# Igkv1-135 Immunoglobulin kappa variable 1-135 in Mus musculus

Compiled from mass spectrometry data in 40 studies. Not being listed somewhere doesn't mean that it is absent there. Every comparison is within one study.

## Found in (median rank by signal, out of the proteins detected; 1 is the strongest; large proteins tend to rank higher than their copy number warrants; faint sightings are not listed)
* blood plasma (Mus musculus with Candida albicans) | no. 110 of 450 (1 study)
* blood plasma | no. 120 of 440 (7 studies, 100 to 270)
* bloodstream-form parasites (Trypanosoma brucei brucei with Mus musculus) | no. 790 of 5300 (1 study)
* cerebrospinal fluid | no. 710 of 1900 (4 studies, 400 to 1100)
* colonic mucus | no. 830 of 1500 (1 study)
* lineage-negative bone marrow cells | no. 1400 of 4000 (1 study)
* blood basophils | no. 1600 of 3700 (1 study)
* splenic red pulp macrophages | no. 2300 of 6400 (1 study)
* synovial fluid | no. 1300 of 2000 (1 study)
* lung | no. 3000 of 7900 (3 studies, 990 to 4000)
* heart | no. 2500 of 5500 (5 studies, 1500 to 4100)
* back skin | no. 2100 of 3600 (1 study)
* thoracic aorta | no. 3400 of 7900 (1 study)
* kidney glomerulus | no. 3600 of 8800 (1 study)
* intestine | no. 3600 of 8000 (1 study)
* heart left ventricle | no. 3200 of 5100 (1 study)
* adipose tissue | no. 3900 of 6500 (1 study)
* skeletal muscle | no. 3600 of 5600 (2 studies, 3100 to 4100)
* glomerulus | no. 4200 of 7400 (2 studies, 3500 to 4900)
* testis | no. 5300 of 9600 (2 studies, 4400 to 6100)
* intestinal epithelial cells | no. 4600 of 7300 (1 study)
* liver | no. 5000 of 7800 (5 studies, 3300 to 5600)

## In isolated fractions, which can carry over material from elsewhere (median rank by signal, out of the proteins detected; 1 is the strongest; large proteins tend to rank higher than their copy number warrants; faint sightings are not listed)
* blood serum, HDL | no. 160 of 610 (1 study)

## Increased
* 12 days after Trypanosoma brucei brucei infection vs before infection, in control Black mice — blood plasma of C57BL/6 (Black) mice — 3.8× (n=3)
* 12 days after Trypanosoma brucei brucei infection vs before infection, in haptoglobin-knockout mice — blood plasma of haptoglobin-knockout mice — 8.9× (n=3)
* RDEB vs wild type, 10 weeks old — forepaws of mice — 14× (n=3)
* 4 weeks vs 1 week of age — spleen of C57BL/6J mice — 2× (n=10)

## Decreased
* hepatocyte Tsc1 knockout vs wild type — livers of adult female mice after 24 h fasting — 1.4× (n=4)

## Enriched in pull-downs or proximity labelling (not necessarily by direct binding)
* anti-TPR IP vs control rabbit serum IP — immunoprecipitates from wild-type E16.5 foetal testes of mice — 2.1× (n=3)